Title: Proteins in extracellular vesicles from mouse bronchoalveolar lavage fluid (PBS control) (1 to 165 of 330)

Extracellular vesicles were isolated from bronchoalveolar lavage fluid of C57BL/6J mice that received PBS into the airway, the control for a poly I:C airway inflammation model. Lavage fluid samples the airway and alveolar lining, so it carries epithelial secretions, surfactant and plasma proteins that have crossed the airway barrier.

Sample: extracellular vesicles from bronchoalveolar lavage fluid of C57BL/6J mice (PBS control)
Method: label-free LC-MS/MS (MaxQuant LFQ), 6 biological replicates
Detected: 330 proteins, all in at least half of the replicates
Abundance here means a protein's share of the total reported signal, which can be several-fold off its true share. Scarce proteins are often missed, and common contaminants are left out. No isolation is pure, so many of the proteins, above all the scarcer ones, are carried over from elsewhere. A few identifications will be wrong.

Alb Albumin  29%, known location: secreted
Scgb1a1 Uteroglobin  6.2%, known location: secreted
Tf Serotransferrin  3.4%, known location: secreted
Ighm Immunoglobulin heavy constant mu  2.8%, known location: secreted and cell membrane
Sftpd Pulmonary surfactant-associated protein D  2.8%, known location: secreted and extracellular space
Cyp2f2 Cytochrome P450 2F2  2.7%, known location: endoplasmic reticulum and microsome membrane
Actb Actin, cytoplasmic 1  2.3%, known location: cytoplasm and cytoskeleton
Bpifb1 BPI fold-containing family B member 1  2.3%, known location: secreted
Ces1d Carboxylesterase 1D  2%, known location: endoplasmic reticulum and cytoplasm
Apoa4 Apolipoprotein A-IV  1.9%, known location: secreted
Sftpa1 Pulmonary surfactant-associated protein A  1.7%, known location: secreted and extracellular space
Apoa2 Apolipoprotein A-II  1.7%, known location: secreted
Igkc Immunoglobulin kappa constant  1.4%
Apoa1 Apolipoprotein A-I  1.3%, known location: secreted
Vcp Transitional endoplasmic reticulum ATPase  1.2%, known location: cytoplasm and cytosol
Bpifa2 BPI fold-containing family A member 2  1.2%, known location: secreted
Aldh1a1/Aldh1a7 Aldehyde dehydrogenase 1A1  1.1%, known location: cytoplasm and cytosol
Por NADPH--cytochrome P450 reductase  1%, known location: endoplasmic reticulum
Bpifb9a Vomeromodulin  0.95%, known location: secreted
Hp Haptoglobin  0.75%, known location: secreted
Pzp Pregnancy zone protein  0.69%, known location: secreted
Myh9 Myosin-9  0.68%, known location: cytoplasm and cytoskeleton
Serpina1d Alpha-1-antitrypsin 1-4  0.67%, known location: secreted
Gsn Gelsolin  0.66%, known location: cytoplasm and cytoskeleton
Hba Hemoglobin subunit alpha  0.64%
Tuba1c/Tuba1a/Tuba1b/… Tubulin alpha-1C chain  0.63%, known location: cytoplasm and cytoskeleton
Clu Clusterin  0.56%, known location: secreted and nucleus
Ttr Transthyretin  0.53%, known location: secreted
Kng1 Kininogen-1  0.52%, known location: secreted and extracellular space
Cyb5a Cytochrome b5  0.51%, known location: endoplasmic reticulum and microsome membrane
Fgb Fibrinogen beta chain  0.48%, known location: secreted
C3 Complement C3  0.47%, known location: secreted and cell surface
Eef1a1 Elongation factor 1-alpha 1  0.46%, known location: cytoplasm and nucleus
Hpx Hemopexin  0.45%, known location: secreted
Fn1 Fibronectin  0.45%, known location: secreted and extracellular space
Myh14 Myosin-14  0.42%
Cyp2a5/Cyp2a4 Cytochrome P450 2A5  0.41%, known location: endoplasmic reticulum and microsome membrane
Rps3 Small ribosomal subunit protein uS3  0.4%, known location: cytoplasm and nucleus
Gnb2/Gnb4 Guanine nucleotide-binding protein G(I)/G(S)/G(T) subunit beta-2  0.34%, known location: cytoplasm and perinuclear region
Plg Plasminogen  0.34%, known location: secreted
Ahsg Alpha-2-HS-glycoprotein  0.33%, known location: secreted
Hsp90ab1 Heat shock protein HSP 90-beta  0.32%, known location: cytoplasm and melanosome
C5 Complement C5  0.32%, known location: secreted and target cell membrane
Chil3 Chitinase-like protein 3  0.31%, known location: secreted and rough endoplasmic reticulum lumen
P4hb Protein disulfide-isomerase  0.31%, known location: endoplasmic reticulum and melanosome
Ephx1 Epoxide hydrolase 1  0.3%, known location: microsome membrane and endoplasmic reticulum
Serpinc1 Antithrombin-III  0.3%, known location: secreted and extracellular space
Rps3a Small ribosomal subunit protein eS1  0.28%, known location: cytoplasm and nucleus
Pdia3 Protein disulfide-isomerase A3  0.27%, known location: endoplasmic reticulum and melanosome
Sftpb Pulmonary surfactant-associated protein B  0.26%, known location: secreted and extracellular space
Anxa2 Annexin A2  0.26%, known location: secreted and extracellular space
Glul Glutamine synthetase  0.26%, known location: cytoplasm and cytosol
Cbr2 Carbonyl reductase [NADPH] 2  0.25%, known location: mitochondrion
Rps4x Small ribosomal subunit protein eS4  0.23%, known location: cytoplasm and nucleus
Chi3l1 Chitinase-3-like protein 1  0.23%, known location: secreted and extracellular space
Anxa5 Annexin A5  0.23%
Tgm2 Protein-glutamine gamma-glutamyltransferase 2  0.22%, known location: cytoplasm and cytosol
Fasn Fatty acid synthase  0.22%, known location: cytoplasm and melanosome
Cct8 T-complex protein 1 subunit theta  0.22%, known location: cytoplasm and cytoskeleton
Fmo3 Flavin-containing monooxygenase 3  0.22%, known location: microsome membrane and endoplasmic reticulum
Uba52/Rps27a/Ubb/… Ubiquitin-ribosomal protein eL40 fusion protein  0.21%, known location: cytoplasm and nucleus
Tubb4b/Tubb4a Tubulin beta-4B chain  0.21%, known location: cytoplasm and cytoskeleton
Rps19 Small ribosomal subunit protein eS19  0.21%, known location: cytoplasm and nucleus
Hspa8 Heat shock cognate 71 kDa protein  0.21%, known location: cytoplasm and melanosome
Gprc5a Retinoic acid-induced protein 3  0.21%, known location: cell membrane
Ywhaz 14-3-3 protein zeta/delta  0.2%, known location: cytoplasm and melanosome
Hbb-b1/Hbb-b2 Hemoglobin subunit beta-1  0.2%
Msn Moesin  0.19%, known location: cell membrane and cytoplasm
Cct4 T-complex protein 1 subunit delta  0.19%, known location: cytoplasm and melanosome
Fgg Fibrinogen gamma chain  0.18%, known location: secreted
Rpl11 Large ribosomal subunit protein uL5  0.18%, known location: nucleus and nucleolus
Rps18 Small ribosomal subunit protein uS13  0.17%, known location: cytoplasm
Anxa7 Annexin A7  0.17%
Psmb7 Proteasome subunit beta type-7  0.16%, known location: cytoplasm and nucleus
Hspa5 Endoplasmic reticulum chaperone BiP  0.16%, known location: endoplasmic reticulum and melanosome
Cd5l CD5 antigen-like  0.15%, known location: secreted and cytoplasm
Cdc42 Cell division control protein 42 homolog  0.15%, known location: cell membrane and midbody
Gapdh Glyceraldehyde-3-phosphate dehydrogenase  0.15%, known location: cytoplasm and cytosol
Apoe Apolipoprotein E  0.15%, known location: secreted and extracellular space
Muc1 Mucin-1  0.15%, known location: apical cell membrane and cell membrane
Rps11 Small ribosomal subunit protein uS17  0.15%, known location: cytoplasm and nucleus
Rpl3 Large ribosomal subunit protein uL3  0.15%, known location: nucleus and nucleolus
Mvp Major vault protein  0.14%, known location: cytoplasm and nucleus
Cct2 T-complex protein 1 subunit beta  0.14%, known location: cytoplasm
A2ml1 Alpha-2-macroglobulin-like protein 1  0.14%, known location: secreted
Rpl35a Large ribosomal subunit protein eL33  0.14%, known location: cytoplasm
Gsto1 Glutathione S-transferase omega-1  0.13%, known location: cytoplasm and cytosol
Lyz2/Lyz1 Lysozyme C-2  0.13%, known location: secreted
Rps8 Small ribosomal subunit protein eS8  0.13%, known location: cytoplasm and membrane
Pgrmc1 Membrane-associated progesterone receptor component 1  0.13%, known location: microsome membrane and endoplasmic reticulum
Aldoa Fructose-bisphosphate aldolase A  0.13%, known location: cytoplasm and myofibril
Serpina3k Serine protease inhibitor A3K  0.12%, known location: secreted
Canx Calnexin  0.12%, known location: endoplasmic reticulum and mitochondrion
Ces1c Carboxylesterase 1C  0.12%, known location: endoplasmic reticulum
Dync1h1 Cytoplasmic dynein 1 heavy chain 1  0.12%, known location: cytoplasm and cytoskeleton
Rps7 Small ribosomal subunit protein eS7  0.12%, known location: cytoplasm and cytoskeleton
Rplp2 Large ribosomal subunit protein P2  0.12%
Hspd1 60 kDa heat shock protein, mitochondrial  0.11%, known location: mitochondrion
Dsp Desmoplakin  0.11%, known location: cell junction and desmosome
Acsl1 Long-chain-fatty-acid--CoA ligase 1  0.11%, known location: mitochondrion and peroxisome
Tspan8 Tetraspanin-8  0.11%, known location: cell membrane
Rap1b/Rap1a Ras-related protein Rap-1b  0.11%, known location: cell membrane and cytoplasm
Atp1a1/Atp1a3/Atp1a2 Sodium/potassium-transporting ATPase subunit alpha-1  0.11%, known location: cell membrane and basolateral cell membrane
Slc39a4 Zinc transporter ZIP4  0.11%, known location: cell membrane and recycling endosome membrane
Fga Fibrinogen alpha chain  0.1%, known location: secreted
Rpl30 Large ribosomal subunit protein eL30  0.1%, known location: cytoplasm
Calr Calreticulin  0.1%, known location: endoplasmic reticulum and cytoplasm
Dnpep Aspartyl aminopeptidase  0.1%, known location: cytoplasm
Rab1a Ras-related protein Rab-1A  0.1%, known location: Golgi and endoplasmic reticulum
Cct5 T-complex protein 1 subunit epsilon  0.099%, known location: cytoplasm and cytoskeleton
H3-3a/H3c2/H3c1/… Histone H3.3  0.096%, known location: nucleus and chromosome
Rplp0 Large ribosomal subunit protein uL10  0.096%, known location: nucleus and cytoplasm
Rab10 Ras-related protein Rab-10  0.095%, known location: cytoplasmic vesicle membrane and Golgi
Ezr Ezrin  0.093%, known location: apical cell membrane and cell projection
Rps5 Small ribosomal subunit protein uS7  0.093%, known location: cytoplasm and nucleus
Anpep Aminopeptidase N  0.093%, known location: cell membrane
Rpl17 Large ribosomal subunit protein uL22  0.091%, known location: cytoplasm
Pon1 Serum paraoxonase/arylesterase 1  0.091%, known location: secreted and extracellular space
Krt8 Keratin, type II cytoskeletal 8  0.089%, known location: cytoplasm and nucleus
Atp2a2 Sarcoplasmic/endoplasmic reticulum calcium ATPase 2  0.086%, known location: endoplasmic reticulum and sarcoplasmic reticulum membrane
Psmd2 26S proteasome non-ATPase regulatory subunit 2  0.084%
Prdx1 Peroxiredoxin-1  0.083%, known location: cytoplasm
Cyp2b10 Cytochrome P450 2B10  0.081%, known location: endoplasmic reticulum and microsome membrane
Anxa3 Annexin A3  0.08%
Ldha L-lactate dehydrogenase A chain  0.079%, known location: cytoplasm
Cltc Clathrin heavy chain 1  0.077%, known location: cytoplasmic vesicle membrane and membrane
Psmd13 26S proteasome non-ATPase regulatory subunit 13  0.077%
Itih4 Inter alpha-trypsin inhibitor, heavy chain 4  0.076%, known location: secreted
Hspb1 Heat shock protein beta-1  0.075%, known location: cytoplasm and nucleus
Rps9 Small ribosomal subunit protein uS4  0.075%, known location: cytoplasm and nucleus
Rpl13a Large ribosomal subunit protein uL13  0.074%, known location: cytoplasm
Basp1 Brain acid soluble protein 1  0.074%, known location: cell membrane and cell projection
Psmc2 26S proteasome regulatory subunit 7  0.074%, known location: cytoplasm
Hrg Histidine-rich glycoprotein  0.074%, known location: secreted
Psmd1 26S proteasome non-ATPase regulatory subunit 1  0.072%
Wfdc2 WAP four-disulfide core domain protein 2  0.072%, known location: secreted
Rpl12 Large ribosomal subunit protein uL11  0.072%, known location: cytoplasm
Hist1h2bp/H2bc12/H2bc4/… Histone H2B type 1-P  0.071%, known location: nucleus and chromosome
Mug1/Mug2 Murinoglobulin-1  0.07%, known location: secreted
Hnrnpm Heterogeneous nuclear ribonucleoprotein M  0.07%, known location: nucleus
Crisp3 Cysteine-rich secretory protein 3  0.069%, known location: cytoplasmic vesicle and secretory vesicle
Lpl Lipoprotein lipase  0.066%, known location: cell membrane and secreted
Psmc5 26S proteasome regulatory subunit 8  0.065%, known location: cytoplasm and nucleus
Serpina1a/Serpina1c Alpha-1-antitrypsin 1-1  0.065%, known location: secreted
Gp2 Pancreatic secretory granule membrane major glycoprotein GP2  0.064%, known location: zymogen granule membrane and secreted
Klk1b26/Klk1b8/Egfbp2 Kallikrein 1-related peptidase b26  0.063%
Pfkm/Pfkl ATP-dependent 6-phosphofructokinase, muscle type  0.063%, known location: cytoplasm and cell projection
Eprs1 Bifunctional glutamate/proline--tRNA ligase  0.063%, known location: cytoplasm and cytosol
Anxa1 Annexin A1  0.062%, known location: nucleus and cytoplasm
Pygm Glycogen phosphorylase, muscle form  0.061%
Fmo2 Dimethylaniline monooxygenase [N-oxide-forming] 2  0.061%, known location: microsome membrane and endoplasmic reticulum
Psmc3 26S proteasome regulatory subunit 6A  0.06%, known location: cytoplasm and nucleus
Ruvbl1 RuvB-like 1  0.06%, known location: nucleus and nucleoplasm
Mup11/Mup2/Mup1/… Major urinary protein 11  0.06%, known location: secreted
RTRAF RNA transcription, translation and transport factor protein  0.058%, known location: nucleus and cytoplasm
Jup Junction plakoglobin  0.058%, known location: cell junction and adherens junction
Tardbp TAR DNA-binding protein 43  0.058%, known location: nucleus and cytoplasm
Selenbp1/Selenbp2 Methanethiol oxidase  0.057%, known location: nucleus and cytoplasm
Myl6 Myosin light polypeptide 6  0.057%
Ddx1 ATP-dependent RNA helicase DDX1  0.057%, known location: nucleus and cytoplasm
Cct7 T-complex protein 1 subunit eta  0.057%, known location: cytoplasm
Rpl13 Large ribosomal subunit protein eL13  0.056%, known location: cytoplasm
Hsp90b1 Endoplasmin  0.054%, known location: endoplasmic reticulum and sarcoplasmic reticulum lumen
Aldh2 Aldehyde dehydrogenase, mitochondrial  0.054%, known location: mitochondrion
Cp Ceruloplasmin  0.054%, known location: secreted

Plasma proteins such as albumin, transferrin, apolipoproteins and immunoglobulins sit near the top next to airway products: uteroglobin (Scgb1a1) from club cells, surfactant proteins SP-D and SP-A, BPI-fold secretory proteins, and the club-cell enzyme Cyp2f2 with its reductase Por. Vesicle preparations from lavage co-isolate soluble plasma proteins and lipoproteins, so not every protein here is vesicle cargo. Hemoglobin alpha shows some blood in the lavage.